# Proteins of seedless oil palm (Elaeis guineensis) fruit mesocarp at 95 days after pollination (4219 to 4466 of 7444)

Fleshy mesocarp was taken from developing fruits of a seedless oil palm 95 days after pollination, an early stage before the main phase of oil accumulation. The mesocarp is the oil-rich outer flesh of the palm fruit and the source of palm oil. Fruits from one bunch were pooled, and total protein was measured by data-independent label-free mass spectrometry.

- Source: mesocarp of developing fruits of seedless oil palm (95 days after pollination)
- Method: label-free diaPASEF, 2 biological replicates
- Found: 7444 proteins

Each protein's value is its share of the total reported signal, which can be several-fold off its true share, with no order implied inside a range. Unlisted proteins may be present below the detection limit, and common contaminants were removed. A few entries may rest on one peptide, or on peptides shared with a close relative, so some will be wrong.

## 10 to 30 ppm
- ncbi_105032030, XP_010904666.1 equilibrative nucleotide transporter 3
- ncbi_105032053, XP_010904696.1 leucine-rich repeat protein 1
- ncbi_105032057, XP_010904700.1 SNF1-related protein kinase regulatory subunit beta-1 isoform X1
- ncbi_105032106, XP_029116735.1 FACT complex subunit SPT16
- ncbi_105032167, XP_010904836.1 gibberellin receptor GID1C
- ncbi_105032180, XP_010904861.1 vesicle-associated protein 4-2
- ncbi_105032296, XP_029116808.1 protein YABBY 2
- ncbi_105032370, XP_029116838.1 WD repeat-containing protein 48 isoform X1
- ncbi_105032403, XP_010905150.1 probable acyl-activating enzyme 16, chloroplastic isoform X1
- ncbi_105032475, XP_029116865.1 LOW QUALITY PROTEIN: coiled-coil domain-containing protein 124-like
- ncbi_105032786, XP_010905649.1 epimerase family protein SDR39U1 homolog, chloroplastic isoform X1
- ncbi_105032932, XP_010905831.1 basic blue protein
- ncbi_105033057, XP_010906011.1 protein TPR3
- ncbi_105033116, XP_019702096.2 pescadillo homolog isoform X1
- ncbi_105033498, XP_010906630.1 DEAD-box ATP-dependent RNA helicase 53
- ncbi_105033550, XP_010904648.1 protein LSD1 isoform X2
- ncbi_105033720, XP_010906925.2 agamous-like MADS-box protein AGL62
- ncbi_105033796, XP_010907017.1 glycerol kinase
- ncbi_105034175, XP_010907527.1 tetraspanin-3
- ncbi_105034489, XP_010907982.1 dnaJ protein homolog
- ncbi_105034566, XP_010908078.1 uncharacterized protein LOC105034566
- ncbi_105034583, XP_010908100.1 peroxidase 47
- ncbi_105034672, XP_010908215.1 LOW QUALITY PROTEIN: probable serine/threonine-protein kinase At1g54610
- ncbi_105034974, XP_019702720.1 rhodanese-like/PpiC domain-containing protein 12, chloroplastic isoform X1
- ncbi_105035255, XP_010909061.1 TBC1 domain family member 22B isoform X2
- ncbi_105035444, XP_010909303.1 putative oxidoreductase TDA3
- ncbi_105035540, XP_010909429.2 chloroplastic import inner membrane translocase subunit HP30-2-like
- ncbi_105035569, XP_010909468.1 transportin-1 isoform X1
- ncbi_105035681, XP_010909634.1 germin-like protein 5-1
- ncbi_105035869, XP_029118867.1 uncharacterized protein LOC105035869
- ncbi_105036144, XP_010910192.1 protein FRIGIDA
- ncbi_105036153, XP_010910204.1 probable carboxylesterase 15
- ncbi_105036154, XP_010910205.1 50S ribosomal protein 5 alpha, chloroplastic
- ncbi_105036173, XP_010910237.1 serine carboxypeptidase II-3
- ncbi_105036216, XP_010910286.1 mitotic spindle checkpoint protein MAD1 isoform X1
- ncbi_105036717, XP_010910760.1 1-deoxy-D-xylulose 5-phosphate reductoisomerase, chloroplastic, partial
- ncbi_105037122, XP_010911123.2 pyruvate kinase isozyme G, chloroplastic
- ncbi_105037158, XP_010911153.2 cysteine-rich receptor-like protein kinase 6
- ncbi_105037211, XP_010911202.1 anamorsin homolog
- ncbi_105037415, XP_010911387.1 replication factor C subunit 4
- ncbi_105037632, XP_010911575.3 SWI/SNF complex component SNF12 homolog, partial
- ncbi_105037769, XP_010911697.1 probable mediator of RNA polymerase II transcription subunit 37c, partial
- ncbi_105037858, XP_010911776.2 ubiquitin-conjugating enzyme E2 variant 1C
- ncbi_105037938, XP_029118301.1 G-type lectin S-receptor-like serine/threonine-protein kinase At1g34300
- ncbi_105037971, XP_010911919.1 ras-related protein RIC1
- ncbi_105038037, XP_010912023.2 peroxidase 12
- ncbi_105038046, XP_010912035.1 pathogenesis-related protein 5
- ncbi_105038342, XP_010912415.1 exocyst complex component SEC5A isoform X1
- ncbi_105038494, XP_010912616.1 thioredoxin M-type, chloroplastic
- ncbi_105038810, XP_010913017.1 agamous-like MADS-box protein AGL9 homolog isoform X1
- ncbi_105038928, XP_010913164.2 thylakoid lumenal 19 kDa protein, chloroplastic
- ncbi_105039003, XP_029118518.1 WPP domain-interacting protein 1 isoform X1
- ncbi_105039060, XP_010913344.1 uncharacterized protein LOC105039060
- ncbi_105039105, XP_010913406.1 putative transcription elongation factor SPT5 homolog 1 isoform X1
- ncbi_105039213, XP_010913592.1 probable inactive 2-oxoglutarate-dependent dioxygenase AOP2
- ncbi_105039455, XP_010913910.1 probable serine/threonine-protein kinase DDB_G0280111
- ncbi_105039461, XP_010913916.1 outer envelope pore protein 16-3, chloroplastic/mitochondrial isoform X1
- ncbi_105039526, XP_019703750.1 cinnamoyl-CoA reductase 1-like
- ncbi_105039544, XP_010914027.1 monogalactosyldiacylglycerol synthase 1, chloroplastic isoform X1
- ncbi_105039690, XP_010914244.1 cytochrome P450 97B2, chloroplastic
- ncbi_105039803, XP_010914383.1 NPL4-like protein
- ncbi_105039839, XP_010914430.1 uncharacterized protein LOC105039839 isoform X1
- ncbi_105039861, XP_010914475.1 serine/threonine-protein phosphatase PP1
- ncbi_105039873, XP_010914487.1 uncharacterized protein LOC105039873
- ncbi_105039919, XP_010914541.1 dnaJ protein ERDJ3B
- ncbi_105039972, XP_010914622.1 cell division cycle 5-like protein
- ncbi_105040170, XP_010914878.1 ribosome biogenesis regulatory protein homolog
- ncbi_105040219, XP_019704425.1 uncharacterized protein LOC105040219
- ncbi_105040248, XP_029118939.1 aromatic aminotransferase ISS1 isoform X1
- ncbi_105040266, XP_010915024.1 syntaxin-32
- ncbi_105040300, XP_010915071.1 S-adenosylmethionine carrier 1, chloroplastic/mitochondrial
- ncbi_105040531, XP_010915395.1 2-oxoglutarate-Fe(II) type oxidoreductase hxnY isoform X1
- ncbi_105040545, XP_010915413.1 phosphoribosylaminoimidazole carboxylase, chloroplastic isoform X1
- ncbi_105040672, XP_010915630.1 golgin-84
- ncbi_105040856, XP_010915893.1 vesicle-fusing ATPase
- ncbi_105040994, XP_010916067.1 uncharacterized protein LOC105040994
- ncbi_105041098, XP_010916202.1 ubiquitin-conjugating enzyme E2 variant 1D
- ncbi_105041216, XP_010916383.1 cleavage stimulation factor subunit 2
- ncbi_105041252, XP_010916435.1 protein SAR DEFICIENT 1
- ncbi_105041813, XP_029119392.1 eukaryotic peptide chain release factor GTP-binding subunit ERF3A isoform X1
- ncbi_105041885, XP_010917249.1 uncharacterized protein DDB_G0283697
- ncbi_105041936, XP_010917314.1 polyadenylate-binding protein 2 isoform X1
- ncbi_105042098, XP_010917498.1 asparagine synthetase [glutamine-hydrolyzing] 2 isoform X1
- ncbi_105042104, XP_010917507.1 probable peroxygenase 4
- ncbi_105042274, XP_010917712.1 pentatricopeptide repeat-containing protein At3g02650, mitochondrial-like
- ncbi_105042552, XP_010918122.2 protein CHAPERONE-LIKE PROTEIN OF POR1, chloroplastic
- ncbi_105042768, XP_010918389.1 osmotin-like protein
- ncbi_105043104, XP_010918827.1 rubisco accumulation factor 1, chloroplastic
- ncbi_105043176, XP_010918925.1 uncharacterized protein LOC105043176
- ncbi_105043210, XP_010918975.1 uncharacterized protein LOC105043210 isoform X1
- ncbi_105043255, XP_010919036.1 protein CURVATURE THYLAKOID 1B, chloroplastic
- ncbi_105043430, XP_010919273.1 bifunctional UDP-glucose 4-epimerase and UDP-xylose 4-epimerase 1
- ncbi_105043475, XP_019705744.1 protein HLB1
- ncbi_105043600, XP_010919485.1 3-hydroxyisobutyryl-CoA hydrolase-like protein 2, mitochondrial isoform X1
- ncbi_105043663, XP_010919597.1 uncharacterized protein LOC105043663 isoform X1
- ncbi_105043689, XP_010919650.1 expansin-B18
- ncbi_105043746, XP_010919730.1 probable enoyl-CoA hydratase 2, mitochondrial isoform X1
- ncbi_105043905, XP_010919932.1 uncharacterized protein LOC105043905
- ncbi_105043976, XP_010920032.1 phosphoribulokinase, chloroplastic
- ncbi_105044012, XP_010920083.1 RNA-binding protein 39
- ncbi_105044018, XP_010920091.1 ribonuclease P protein subunit p25-like protein isoform X2
- ncbi_105044054, XP_010920139.1 subtilisin-like protease SBT1.6
- ncbi_105044066, XP_010920160.1 acyl-CoA-binding domain-containing protein 5 isoform X1
- ncbi_105044138, XP_010920237.1 peptidyl-prolyl cis-trans isomerase Pin1
- ncbi_105044173, XP_010920287.1 54S ribosomal protein L19, mitochondrial
- ncbi_105044352, XP_019703706.2 uncharacterized protein LOC105044352 isoform X1
- ncbi_105044585, XP_010920822.1 glutamate--cysteine ligase, chloroplastic isoform X1
- ncbi_105044710, XP_010920998.1 plant intracellular Ras-group-related LRR protein 8
- ncbi_105044806, XP_010921125.1 uncharacterized protein LOC105044806 isoform X1
- ncbi_105044846, XP_010921184.1 receptor-like protein kinase FERONIA
- ncbi_105044982, XP_010921408.1 uncharacterized protein LOC105044982
- ncbi_105045151, XP_019705937.1 LOW QUALITY PROTEIN: uncharacterized protein LOC105045151
- ncbi_105045176, XP_010921650.1 LOW QUALITY PROTEIN: glyoxysomal fatty acid beta-oxidation multifunctional protein MFP-a-like
- ncbi_105045203, XP_019706264.1 beta-glucosidase 22 isoform X1
- ncbi_105045246, XP_010921760.1 potassium transporter 7 isoform X1
- ncbi_105045262, XP_010921783.1 LOW QUALITY PROTEIN: pre-mRNA-splicing factor syf2
- ncbi_105045308, XP_029120470.1 ATP-dependent Clp protease ATP-binding subunit ClpA homolog CD4B, chloroplastic isoform X1
- ncbi_105045309, XP_010921846.1 momilactone A synthase
- ncbi_105045406, XP_010922013.1 peptide deformylase 1A, chloroplastic
- ncbi_105045588, XP_010922239.1 probable calcium-transporting ATPase 8, plasma membrane-type isoform X1
- ncbi_105046143, XP_010922969.1 protein sym-1
- ncbi_105046258, XP_010923096.1 BTB/POZ domain-containing protein At3g09030
- ncbi_105046356, XP_029120701.1 probable mannose-1-phosphate guanylyltransferase 1 isoform X1
- ncbi_105046362, XP_010923235.1 ATP-dependent RNA helicase-like protein DB10 isoform X1
- ncbi_105046430, XP_010923314.1 protein EARLY FLOWERING 5
- ncbi_105046777, XP_010923797.1 protease Do-like 5, chloroplastic isoform X1
- ncbi_105047047, XP_010924134.1 LOW QUALITY PROTEIN: uncharacterized protein LOC105047047
- ncbi_105047061, XP_019706671.1 uncharacterized protein LOC105047061
- ncbi_105047158, XP_010924269.1 2-hydroxyacyl-CoA lyase
- ncbi_105047243, XP_010924378.1 3-hydroxyisobutyryl-CoA hydrolase-like protein 5
- ncbi_105047252, XP_010924394.1 28 kDa heat- and acid-stable phosphoprotein isoform X1
- ncbi_105047394, XP_010924614.1 14-3-3-like protein D
- ncbi_105047407, XP_010924626.2 pentatricopeptide repeat-containing protein At3g49240, mitochondrial
- ncbi_105047597, XP_010924891.1 pyruvate decarboxylase 1
- ncbi_105047902, XP_010925331.1 two-on-two hemoglobin-3
- ncbi_105047946, XP_010925404.1 RNA-binding protein 1 isoform X1
- ncbi_105048014, XP_010925497.1 uncharacterized protein LOC105048014
- ncbi_105048123, XP_010925629.1 uncharacterized protein LOC105048123 isoform X1
- ncbi_105048125, XP_010925634.1 peptide-N4-(N-acetyl-beta-glucosaminyl)asparagine amidase A
- ncbi_105048344, XP_010925938.1 uncharacterized protein LOC105048344
- ncbi_105048677, XP_010926371.1 leucine-rich repeat extensin-like protein 4
- ncbi_105048713, XP_010926433.2 vacuolar protein sorting-associated protein 9A
- ncbi_105048815, XP_010926571.1 EG45-like domain containing protein
- ncbi_105048886, XP_010926668.1 RGG repeats nuclear RNA binding protein A
- ncbi_105048906, XP_010926689.1 60S ribosomal protein L7a-1 isoform X1
- ncbi_105048932, XP_010926735.1 probable inactive ATP-dependent zinc metalloprotease FTSHI 5, chloroplastic
- ncbi_105048984, XP_010926812.1 glucose-6-phosphate 1-dehydrogenase, chloroplastic isoform X1
- ncbi_105049349, XP_010927274.1 exocyst complex component EXO70A1-like
- ncbi_105049530, XP_029121758.1 UPF0481 protein At3g47200 isoform X1
- ncbi_105049814, XP_029122179.1 pentatricopeptide repeat-containing protein At1g10270
- ncbi_105049865, XP_010927939.1 eukaryotic translation initiation factor
- ncbi_105049964, XP_029121919.1 RNA-binding protein cabeza
- ncbi_105050132, XP_010928329.1 signal peptidase complex subunit 3B
- ncbi_105050165, XP_010928377.1 protein TIC 21, chloroplastic isoform X1
- ncbi_105050285, XP_010928539.1 uncharacterized protein LOC105050285 isoform X1
- ncbi_105050557, XP_010928936.1 OTU domain-containing protein At3g57810 isoform X1
- ncbi_105050562, XP_010928941.1 LIM domain-containing protein WLIM2b
- ncbi_105050621, XP_010929009.1 glucose-1-phosphate adenylyltransferase small subunit, chloroplastic/amyloplastic
- ncbi_105050628, XP_010929019.1 vacuolar protein sorting-associated protein 32 homolog 2
- ncbi_105050669, XP_010929082.1 uncharacterized protein At1g32220, chloroplastic
- ncbi_105050671, XP_010929086.1 uncharacterized protein LOC105050671
- ncbi_105050866, XP_010929374.1 7-dehydrocholesterol reductase
- ncbi_105050909, XP_010929443.1 probable pyridoxal 5'-phosphate synthase subunit PDX2
- ncbi_105050982, XP_019708270.1 uncharacterized protein LOC105050982 isoform X1
- ncbi_105051262, XP_010929911.1 tRNA wybutosine-synthesizing protein 2/3/4 isoform X1
- ncbi_105051271, XP_010929914.3 LOW QUALITY PROTEIN: eukaryotic translation initiation factor 4B1
- ncbi_105051278, XP_010929926.1 dolichol-phosphate mannosyltransferase subunit 1
- ncbi_105051314, XP_019708176.1 protein RETICULATA-RELATED 1, chloroplastic
- ncbi_105051379, XP_010930087.1 exocyst complex component 5
- ncbi_105051592, XP_010930422.1 putative 12-oxophytodienoate reductase 11
- ncbi_105051858, XP_010930799.1 dystrophia myotonica WD repeat-containing protein isoform X1
- ncbi_105052025, XP_010931011.2 G-type lectin S-receptor-like serine/threonine-protein kinase LECRK2
- ncbi_105052433, XP_010931537.1 UDP-glycosyltransferase 87A2
- ncbi_105052626, XP_010931798.1 heat shock 70 kDa protein 16
- ncbi_105052734, XP_010931963.1 nitrate regulatory gene2 protein
- ncbi_105052873, XP_019708627.1 serine/threonine-protein phosphatase 7
- ncbi_105052879, XP_010932159.1 probable L-type lectin-domain containing receptor kinase S.5
- ncbi_105053259, XP_010932658.1 uncharacterized protein LOC105053259 isoform X1
- ncbi_105053485, XP_010932981.1 mRNA-decapping enzyme subunit 2 isoform X1
- ncbi_105053621, XP_010933168.1 sterol 3-beta-glucosyltransferase UGT80A2 isoform X1
- ncbi_105053689, XP_010933246.1 SEC12-like protein 1 isoform X1
- ncbi_105053751, XP_010933323.1 protein HIGH ARSENIC CONTENT 1, mitochondrial
- ncbi_105053874, XP_010933498.1 L10-interacting MYB domain-containing protein
- ncbi_105053917, XP_010933559.1 glutamate dehydrogenase 2, mitochondrial
- ncbi_105054034, XP_010933713.1 beta-fructofuranosidase 1
- ncbi_105054124, XP_029123070.1 shaggy-related protein kinase epsilon isoform X1
- ncbi_105054232, XP_010934011.1 HIPL1 protein
- ncbi_105054428, XP_010934234.1 protein YLS3 isoform X1
- ncbi_105054534, XP_010934372.1 protein transport protein SEC23
- ncbi_105054630, XP_019709538.1 rhodanese-like domain-containing protein 14, chloroplastic
- ncbi_105054671, XP_010934545.1 AT-hook motif nuclear-localized protein 1
- ncbi_105054845, XP_010934763.1 probable serine/threonine-protein kinase BSK3
- ncbi_105054922, XP_010934868.1 tobamovirus multiplication protein 2A
- ncbi_105054950, XP_010934913.1 tricetin 3',4',5'-O-trimethyltransferase
- ncbi_105054971, XP_029123396.1 uncharacterized protein LOC105054971
- ncbi_105055020, XP_010935011.1 callose synthase 10
- ncbi_105055062, XP_019702016.1 aminopeptidase P2 isoform X1
- ncbi_105055220, XP_010935285.1 dirigent protein 7
- ncbi_105055231, XP_010935301.1 uncharacterized protein LOC105055231
- ncbi_105055288, XP_010935374.1 plant UBX domain-containing protein 7
- ncbi_105055402, XP_010935500.1 basic proline-rich protein isoform X1
- ncbi_105055661, XP_010935875.1 guanine nucleotide-binding protein subunit gamma 1
- ncbi_105055781, XP_010936073.1 tryptophan synthase alpha chain
- ncbi_105055911, XP_010936237.1 tubulin alpha chain
- ncbi_105056086, XP_010936463.1 uncharacterized protein LOC105056086
- ncbi_105056156, XP_010936561.1 signal peptide peptidase 1 isoform X1
- ncbi_105056366, XP_010936838.1 transmembrane 9 superfamily member 3
- ncbi_105056458, XP_010936965.1 transcription initiation factor IIE subunit beta
- ncbi_105056462, XP_010936971.1 polyadenylate-binding protein-interacting protein 3 isoform X1
- ncbi_105056641, XP_010937208.1 spliceosome-associated protein 130 A
- ncbi_105056969, XP_010937673.1 ADP-ribosylation factor GTPase-activating protein AGD7
- ncbi_105056986, XP_010937703.1 eukaryotic translation initiation factor 3 subunit M
- ncbi_105057328, XP_010938227.1 serine/threonine-protein kinase STY13
- ncbi_105057485, XP_019710414.1 thiamine pyrophosphokinase 1 isoform X1
- ncbi_105057520, XP_010938472.1 PITH domain-containing protein At3g04780
- ncbi_105057661, XP_010938636.1 uncharacterized protein LOC105057661
- ncbi_105058197, XP_010939356.1 protein Asterix
- ncbi_105058349, XP_010939544.1 binding partner of ACD11 1
- ncbi_105058466, XP_010939713.1 protein DMR6-LIKE OXYGENASE 2
- ncbi_105058479, XP_010939731.1 SNW/SKI-interacting protein A
- ncbi_105058656, XP_010939952.1 calcium load-activated calcium channel
- ncbi_105058795, XP_010940146.1 LOW QUALITY PROTEIN: suppressor protein SRP40
- ncbi_105058903, XP_010940274.1 probable adenylate kinase 1, chloroplastic
- ncbi_105059046, XP_010940491.1 signal peptide peptidase-like 4 isoform X1
- ncbi_105059328, XP_029117121.1 uncharacterized protein LOC105059328
- ncbi_105059448, XP_010941043.1 40S ribosomal protein S20-2
- ncbi_105059596, XP_010941249.1 germin-like protein 5-1
- ncbi_105059628, XP_010941303.1 bifunctional protein FolD 4, chloroplastic
- ncbi_105059660, XP_019710818.1 ribonuclease P protein subunit p25-like protein isoform X1
- ncbi_105059800, XP_010941544.1 splicing factor 3A subunit 2
- ncbi_105059878, XP_010941674.1 peroxisomal 2,4-dienoyl-CoA reductase
- ncbi_105059879, XP_010941675.1 peroxisomal 2,4-dienoyl-CoA reductase
- ncbi_105059892, XP_010941689.1 uncharacterized protein LOC105059892 isoform X1
- ncbi_105059954, XP_010941799.1 uncharacterized protein LOC105059954 isoform X1
- ncbi_105060201, XP_010942112.2 stromal cell-derived factor 2-like protein
- ncbi_105060264, XP_019701283.1 serine/arginine-rich splicing factor RSZ21A isoform X1
- ncbi_105060294, XP_019711281.1 uncharacterized protein LOC105060294
- ncbi_105060296, XP_010942249.1 biogenesis of lysosome-related organelles complex 1 subunit 2
- ncbi_105060310, XP_010942279.2 uncharacterized protein At4g37920
- ncbi_105060700, XP_010942811.1 uncharacterized protein LOC105060700
- ncbi_105060701, XP_010942815.1 splicing factor 3B subunit 4
- ncbi_105060909, XP_010943078.1 THO complex subunit 5A
- ncbi_105061316, XP_010943627.1 MOB kinase activator-like 1A
- ncbi_105061343, XP_010943657.1 pre-mRNA-splicing factor SPF27 homolog
- ncbi_109505637, XP_019704769.1 uncharacterized protein LOC109505637
- ncbi_12079392, YP_006073105.1 photosystem I assembly protein ycf3
- ncbi_12079423, YP_006073140.1 ribosomal protein S8
- ncbi_12079506, YP_006073086.1 ribosomal protein S16